Title: Autophagy-like protein (At2g40313) in Arabidopsis thaliana

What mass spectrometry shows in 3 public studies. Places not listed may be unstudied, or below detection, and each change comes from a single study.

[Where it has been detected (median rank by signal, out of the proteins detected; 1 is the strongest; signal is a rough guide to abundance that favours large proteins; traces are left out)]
seed; no. 3700 of 7800 (1 study)
whole plant; no. 5900 of 10000 (1 study)

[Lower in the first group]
seeds of Arabidopsis thaliana accession Cvi-0 vs seeds of Arabidopsis thaliana accession Col-0 | Cvi-0 vs Col-0, imbibed seeds, monosomal fraction | 2.6× (n=3)
seeds of Arabidopsis thaliana accession Cvi-0 vs seeds of Arabidopsis thaliana accession Col-0 | Cvi-0 vs Col-0, imbibed seeds, polysomal fraction | 2.5× (n=3)